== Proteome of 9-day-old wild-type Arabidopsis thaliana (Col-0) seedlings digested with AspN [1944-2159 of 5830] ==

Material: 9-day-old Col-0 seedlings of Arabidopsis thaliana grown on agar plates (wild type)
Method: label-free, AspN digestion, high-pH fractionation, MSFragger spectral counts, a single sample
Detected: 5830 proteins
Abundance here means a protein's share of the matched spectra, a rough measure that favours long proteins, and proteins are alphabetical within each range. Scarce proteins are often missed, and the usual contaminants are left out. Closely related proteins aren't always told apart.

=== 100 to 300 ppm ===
Gene name,Accession,Protein
ABCC14,Q9LZJ5,ABC transporter C family member 14
ABCF4,Q9M1H3,ABC transporter F family member 4
ABCI8,Q9ZS97,"Iron-sulfur cluster assembly SufBD family protein ABCI8, chloroplastic"
ACA10,Q9SZR1,"Calcium-transporting ATPase 10, plasma membrane-type"
AER,Q39172,NADPH-dependent oxidoreductase 2-alkenal reductase
AGAL2,Q8RX86,Alpha-galactosidase 2
AGD6,Q9M354,Probable ADP-ribosylation factor GTPase-activating protein AGD6
AHP2,Q9ZNV8,Histidine-containing phosphotransfer protein 2
AIG2C,Q9MBH1,Protein AIG2 C
AIPP3,Q8RXT5,ASI1-immunoprecipitated protein 3
AL6,Q8S8M9,PHD finger protein ALFIN-LIKE 6
ANN2,Q9XEE2,Annexin D2
APS3,O23324,"ATP-sulfurylase 3, chloroplastic"
APS4,Q9S7D8,"ATP sulfurylase 4, chloroplastic"
ARP4,Q84M92,Actin-related protein 4
At1g04420,AT1G04420,Aldo/keto reducatase family protein
At1g09490,AT1G09490,NAD-dependent epimerase/dehydratase domain-containing protein
At1g15810,AT1G15810,Small ribosomal subunit protein uS15c
At1g19130,AT1G19130,RmlC-like jelly roll fold protein
At1g19370,AT1G19370,F18O14.9
At1g21580,P0C945,Uncharacterized protein At1g21580
At1g21680,AT1G21680,DPP6 N-terminal domain-like protein
At1g22410,AT1G22410,Phospho-2-dehydro-3-deoxyheptonate aldolase
At1g24267,AT1G24267,"BZIP transcription factor, putative (DUF1664)"
At1g50620,AT1G50620,PHD-type domain-containing protein
At1g53430,C0LGG8,Probable LRR receptor-like serine/threonine-protein kinase At1g53430
At1g54500,AT1G54500,At1g54500/F20D21_31
At1g56190,P50318,"Phosphoglycerate kinase 2, chloroplastic"
At1g58110,AT1G58110,Basic-leucine zipper (BZIP) transcription factor family protein
At1g60420,O80763,Probable nucleoredoxin 1
At1g61730,Q9SYA9,Probable transcription factor At1g61730
At1g64880,AT1G64880,S5 DRBM domain-containing protein
At1g68185,AT1G68185,Ubiquitin-like superfamily protein
At1g69680,AT1G69680,(thale cress) hypothetical protein
At1g75680,Q8LCP6,Endoglucanase 10
At1g78200,Q8L7I4,Probable protein phosphatase 2C 17
At2g01410,AT2G01410,NHL domain-containing protein
At2g03420,AT2G03420,Uncharacterized protein At2g03420
At2g33435,AT2G33435,(thale cress) hypothetical protein
At2g34310,AT2G34310,Uncharacterized protein
At2g37230,Q9ZUU3,Large ribosomal subunit protein mL102 (rPPR5)
At2g37240,Q9ZUU2,"Thioredoxin-like protein AAED1, chloroplastic"
At2g45060,AT2G45060,Alanine-tRNA ligase
At2g45640,O64644,Histone deacetylase complex subunit SAP18
At2g46140,O82355,Desiccation-related protein At2g46140
At3g01560,AT3G01560,"Proline-rich receptor-like kinase, putative (DUF1421)"
At3g02710,AT3G02710,ARM repeat superfamily protein
At3g04470,AT3G04470,Uncharacterized protein At3g04470
At3g08910,AT3G08910,J domain-containing protein
At3g12050,AT3G12050,Uncharacterized protein At3g12050
At3g17770,AT3G17770,At3g17770
At3g24190,AT3G24190,AT3g24190/MUJ8_17
At3g25150,AT3G25150,AT3g25150/MJL12_9
At3g26560,Q38953,Probable pre-mRNA-splicing factor ATP-dependent RNA helicase DEAH5
At3g46220,Q9LX73,E3 UFM1-protein ligase 1 homolog
At3g46280,AT3G46280,Uncharacterized protein At3g46280
At3g47000,AT3G47000,Glycosyl hydrolase family protein
At3g51890,F4J5M9,Clathrin light chain 3
At4g03200,AT4G03200,Uncharacterized protein At4g03200
At4g10730,AT4G10730,Uncharacterized protein AT4g10730
At4g12980,Q9SV71,Cytochrome b561 and DOMON domain-containing protein At4g12980
At4g16180,AT4G16180,Uncharacterized protein
At4g20840,Q9SVG3,Berberine bridge enzyme-like 21
At4g21660,AT4G21660,Spliceosome associated protein-like
At4g24780,Q9C5M8,Probable pectate lyase 18
At4g30600,AT4G30600,AT4g30600/F17I23_60
At4g33740,AT4G33740,Myb-like protein X
At4g38980,AT4G38980,Uncharacterized protein At4g38980
At4g39280,Q9T034,"Phenylalanine--tRNA ligase alpha subunit, cytoplasmic"
At4g39860,AT4G39860,DUF4057 domain-containing protein
At5g06830,Q9FG23,CDK5RAP3 protein homolog
At5g08100,P50287,Isoaspartyl peptidase/L-asparaginase 1
At5g15270,AT5G15270,RNA-binding KH domain-containing protein
At5g20160,AT5G20160,H/ACA ribonucleoprotein complex subunit 2
At5g42720,AT5G42720,"Beta-1,3-glucanase-like protein"
At5g42765,AT5G42765,Uncharacterized protein
At5g48220,AT5G48220,indole-3-glycerol-phosphate synthase
At5g49945,Q94CC0,Uncharacterized protein At5g49945
At5g55670,AT5G55670,(thale cress) hypothetical protein
At5g65840,AT5G65840,Thioredoxin superfamily protein
AtCCP1,AT2G34560,conserved in ciliated species and in the land plants 1
BAG1,Q0WUQ1,BAG family molecular chaperone regulator 1
BCA4,Q94CE4,Beta carbonic anhydrase 4
BETAB-AD,Q9SUS3,Beta-adaptin-like protein B
bVPE,Q39044,Vacuolar-processing enzyme beta-isozyme
CAP1,O65902,Cyclase-associated protein 1
CB5LP,O22704,Cytochrome B5-like protein
CBC2,Q9FGB1,Serine/threonine-protein kinase 52
CFM2,Q8L7C2,"CRM-domain containing factor CFM2, chloroplastic"
CFM3A,F4J2U9,"CRM-domain containing factor CFM3A, chloroplastic/mitochondrial"
CHR4,F4KBP5,Protein CHROMATIN REMODELING 4
CLPF,Q67Y99,"Clp protease adapter protein ClpF, chloroplastic"
CM1,P42738,"Chorismate mutase 1, chloroplastic"
COG0212,Q9SRE0,5-formyltetrahydrofolate cyclo-ligase-like protein COG0212
CP33,Q39061,"RNA-binding protein CP33, chloroplastic"
CSP2,Q41188,Cold shock protein 2
CuAOgamma2,Q9M2B9,Amine oxidase [copper-containing] gamma 2
CYCLASE2,Q94JT5,Cyclase-like protein 2
CYP23,Q8LDR3,Peptidyl-prolyl cis-trans isomerase CYP23
CYS6,Q8H0X6,Cysteine proteinase inhibitor 6
DABB1,Q9SYD8,Stress-response A/B barrel domain-containing protein DABB1
DAP1,AT5G60160.1,M18 aspartyl aminopeptidase2
DAP2,AT5G04710,M18 aspartyl aminopeptidase2
DCAF1,Q9M086,DDB1- and CUL4-associated factor homolog 1
DJA6,Q9SJZ7,"Chaperone protein dnaJ A6, chloroplastic"
ECR1,O65041,NEDD8-activating enzyme E1 catalytic subunit
ECT4,A0A1P8AS03,YTH domain-containing protein ECT4
ECT7,AT1G48110,evolutionarily conserved C-terminal region 7
EIF2A,Q9FE78,Eukaryotic translation initiation factor 2 subunit alpha
EMB3004,Q9SQT8,"Bifunctional 3-dehydroquinate dehydratase/shikimate dehydrogenase, chloroplastic"
ERDJ2A,Q0WT48,DnaJ protein ERDJ2A
EXO84B,Q9LTB0,Exocyst complex component EXO84B
FAH,Q8RW90,Fumarylacetoacetase
FLA13,Q9FFH6,Fasciclin-like arabinogalactan protein 13
FZL,Q1KPV0,"Probable transmembrane GTPase FZO-like, chloroplastic"
GAUT1,Q9LE59,Polygalacturonate 4-alpha-galacturonosyltransferase
GER1,O49213,GDP-L-fucose synthase 1
GGCT2;3,Q84QC1,Gamma-glutamylcyclotransferase 2-3
GGR,Q39108,"Heterodimeric geranylgeranyl pyrophosphate synthase small subunit, chloroplastic"
GLYR2,F4I907,"Glyoxylate/succinic semialdehyde reductase 2, chloroplastic"
GUN4,Q9LX31,"Tetrapyrrole-binding protein, chloroplastic"
HERK1,Q9LX66,Receptor-like protein kinase HERK 1
HIR1,Q9FM19,Hypersensitive-induced response protein 1
HIRD11,Q9SLJ2,Dehydrin HIRD11
HPD,P93836,4-hydroxyphenylpyruvate dioxygenase
ICR1,Q8LE98,Interactor of constitutive active ROPs 1
IDH2,P93032,"Isocitrate dehydrogenase [NAD] regulatory subunit 2, mitochondrial"
IDN2,Q8VZ79,Protein INVOLVED IN DE NOVO 2
IMB4,AT4G27640,importin-beta 4
IMDH2,P93832,"3-isopropylmalate dehydrogenase 2, chloroplastic"
IMPL1,Q94F00,"Phosphatase IMPL1, chloroplastic"
IQD29,A0A1P8B0B7,Protein IQ-DOMAIN 29
ITPK1,Q9SBA5,Inositol-tetrakisphosphate 1-kinase 1
IYO,Q8GYU3,Transcriptional elongation regulator MINIYO
JAC1,Q9C9Q4,J domain-containing protein required for chloroplast accumulation response 1
JAL11,Q5XF82,Jacalin-related lectin 11
KIN14J,B3H6Z8,Kinesin-like protein KIN-14J
LHCA2,Q9SYW8,"Photosystem I chlorophyll a/b-binding protein 2, chloroplastic"
LSMT-L,Q9XI84,"[Fructose-bisphosphate aldolase]-lysine N-methyltransferase, chloroplastic"
MAD1,Q9LTY1,Mitotic spindle checkpoint protein MAD1
MCM2,Q9LPD9,DNA replication licensing factor MCM2
MCM5,O80786,DNA replication licensing factor MCM5
MEFG2,F4IW10,"Elongation factor G-2, mitochondrial"
MLN51,Q93ZJ9,Protein MLN51 homolog
MNS2,Q8H116,"Mannosyl-oligosaccharide 1,2-alpha-mannosidase MNS2"
MVP1,Q7XA74,Inactive GDSL esterase/lipase-like protein 25
MYOB1,F4HXQ7,Myosin-binding protein 1
NAD-ME2,Q8L7K9,"NAD-dependent malic enzyme 2, mitochondrial"
NAP1;1,Q9SZI2,Nucleosome assembly protein 1;1
NCA1,Q9M2V1,Protein NCA1
NCBP,Q9FK59,Eukaryotic translation initiation factor NCBP
OASC,Q43725,"Cysteine synthase, mitochondrial"
OBAP2A,Q941A4,Oil body-associated protein 2A
OCP3,Q8H0V5,Protein OVEREXPRESSOR OF CATIONIC PEROXIDASE 3
OPR2,Q8GYB8,12-oxophytodienoate reductase 2
PAE7,Q940J8,Pectin acetylesterase 7
PAS1,Q7DMA9,Peptidyl-prolyl cis-trans isomerase PASTICCINO1
PCMP-H38,Q9FI80,Pentatricopeptide repeat-containing protein At5g48910
PDE327,AT4G30720.1,PIGMENT DEFECTIVE 327
PDS5A,B6EUB3,Sister chromatid cohesion protein PDS5 homolog A
PECT1,Q9ZVI9,Ethanolamine-phosphate cytidylyltransferase
PER32,Q9LHB9,Peroxidase 32
PER42,Q9SB81,Peroxidase 42
PGI1,Q8H103,"Glucose-6-phosphate isomerase 1, chloroplastic"
PIP,P93732,Proline iminopeptidase
PIRL4,Q9SVW8,Plant intracellular Ras-group-related LRR protein 4
PLDDELTA,Q9C5Y0,Phospholipase D delta
PLP1,O23179,Patatin-like protein 1
POLD1,Q9LVN7,DNA polymerase delta catalytic subunit
PR9,AT1G05240.1,Pathogenesis related 9
PUR7,P38025,"Phosphoribosylaminoimidazole-succinocarboxamide synthase, chloroplastic"
PVA13,Q84WW5,Vesicle-associated protein 1-3
RABD2A,P28188,Ras-related protein RABD2a
RACK1C,Q9LV28,Small ribosomal subunit protein RACK1x
RH14,Q8H136,DEAD-box ATP-dependent RNA helicase 14
RH22,Q944S1,DEAD-box ATP-dependent RNA helicase 22
RH32,Q9FFT9,DEAD-box ATP-dependent RNA helicase 32
RIBA2,Q6NLQ7,"Monofunctional riboflavin biosynthesis protein RIBA 2, chloroplastic"
RLT1,F4HY56,Homeobox-DDT domain protein RLT1
RNE,F4IV66,"Ribonuclease E/G-like protein, chloroplastic"
ROQH,AT4G31530,Relaxation of qH
RPL32B,Q9FHG2,Large ribosomal subunit protein eL32y
RPN3B,Q9LQR8,26S proteasome non-ATPase regulatory subunit 3 homolog B
RPS17A,P49205,Small ribosomal subunit protein eS17z
RPS19A,Q9SGA6,Small ribosomal subunit protein eS19z
RPS21C,Q3E902,Small ribosomal subunit protein eS21y
SCD1,Q8RXA7,DENN domain and WD repeat-containing protein SCD1
SCL30A,Q9LHP2,Serine/arginine-rich SC35-like splicing factor SCL30A
SEAP1,AT4G24270,EMBRYO DEFECTIVE 140
SFGH,Q8LAS8,S-formylglutathione hydrolase
SH3P2,Q8VWF1,SH3 domain-containing protein 2
SMC1,Q6Q1P4,Structural maintenance of chromosomes protein 1
SPDSYN2,O48661,Spermidine synthase 2
SSL11,P92976,Protein STRICTOSIDINE SYNTHASE-LIKE 11
SYP22,P93654,Syntaxin-22
SYT5,Q8L706,Synaptotagmin-5
TAF1,Q8LRK9,Transcription initiation factor TFIID subunit 1
TASH3,AT2G07360,TPLATE-associated SH3 domain containing protein
TH1,Q5M731,"Thiamine biosynthetic bifunctional enzyme TH1, chloroplastic"
TIF4A-3,Q9CAI7,Eukaryotic initiation factor 4A-3
TIM17-2,Q9SP35,Mitochondrial import inner membrane translocase subunit TIM17-2
TOM20-2,P82873,Mitochondrial import receptor subunit TOM20-2
TOM40-1,Q9LHE5,Mitochondrial import receptor subunit TOM40-1
TOT3,AT5G14720,"MITOGEN-ACTIVATED PROTEIN KINASE KINASE KINASE KINASE4, TARGET OF TEMPERATURE3"
TPR10,AT3G04710,tetratricopeptide repeat 10
TPS5,O23617,"Alpha,alpha-trehalose-phosphate synthase [UDP-forming] 5"
TRAPPC13,AT2G47960.1,
TUBB6,P29514,Tubulin beta-6 chain
U2B'',O22922,U2 small nuclear ribonucleoprotein B''
VAR3,Q8S9K3,"Zinc finger protein VAR3, chloroplastic"
VHA-a3,Q8W4S4,V-type proton ATPase subunit a3
VIP2,F4HQA1,Protein PAF1 homolog
VPS41,P93043,Vacuolar protein sorting-associated protein 41 homolog
VPS45,O49048,Vacuolar protein sorting-associated protein 45 homolog
WDR5A,Q9M2Z2,COMPASS-like H3K4 histone methylase component WDR5A
WIT1,Q8L7E5,WPP domain-interacting tail-anchored protein 1